## CD2-associated protein (CD2AP) in Sus scrofa

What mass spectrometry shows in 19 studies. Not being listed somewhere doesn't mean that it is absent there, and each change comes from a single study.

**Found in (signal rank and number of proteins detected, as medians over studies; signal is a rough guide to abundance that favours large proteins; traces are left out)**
  IPEC-J2 cells	no. 100 of 2000 (1 study)
  IPEC-J2 cells (Sus scrofa with Salmonella enterica)	no. 140 of 2100 (1 study)
  pancreatic ductal organoids	no. 700 of 8300 (1 study)
  stomach fundus	no. 520 of 2400 (1 study)
  anterior pituitary cells	no. 930 of 6400 (1 study)
  pancreas	no. 1000 of 6500 (2 studies, 890 to 1100)
  endometrium	no. 1000 of 5100 (1 study)
  distal colon	no. 810 of 3200 (1 study)
  ileum	no. 840 of 3300 (1 study)
  jejunum	no. 920 of 3500 (1 study)
  duodenum	no. 980 of 3500 (1 study)
  cecum	no. 1100 of 3500 (1 study)
  jejunum	no. 710 of 1300 (1 study)
  lung	no. 1400 of 4600 (1 study)
  lung	no. 1300 of 4200 (2 studies, 1100 to 1600)
  jejunum (Sus scrofa domesticus with Porcine epidemic diarrhea virus)	no. 780 of 1300 (1 study)
  liver	no. 1800 of 5600 (1 study)
  kidney	no. 1500 of 3300 (1 study)
  oocytes	no. 1100 of 1700 (1 study)
  lung lower lobe	no. 1600 of 3200 (1 study)
  lung upper lobe	no. 1600 of 2900 (1 study)
  stomach pylorus	no. 1600 of 3000 (1 study)
  proximal colon	no. 1800 of 3500 (1 study)
  pituitary gland	no. 2900 of 6400 (1 study)
  longissimus dorsi muscle	no. 2900 of 5100 (1 study)

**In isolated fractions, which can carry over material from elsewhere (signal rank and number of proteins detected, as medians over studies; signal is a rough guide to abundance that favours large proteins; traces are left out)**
  seminal plasma, extracellular vesicles	no. 280 of 1700 (2 studies, 240 to 320)

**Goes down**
  6 months vs 0 months old, large-body Lijiang pigs, in longissimus dorsi muscle of large-body Lijiang pigs: 1.9-fold (n=3)
  6 months vs 0 months old, small-body Lijiang pigs, in longissimus dorsi muscle of small-body Lijiang pigs: 1.7-fold (n=3)